# Oryza sativa RGP2 (Ras-related protein RGP2)

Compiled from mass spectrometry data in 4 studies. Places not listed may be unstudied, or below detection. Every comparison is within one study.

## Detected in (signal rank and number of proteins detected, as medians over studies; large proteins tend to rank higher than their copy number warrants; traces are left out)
- anther — rank 1200 of 2000 (1 study)
- leaf — rank 2800 of 7500 (3 studies, 890 to 4400)
- seed — rank 2900 of 6000 (1 study)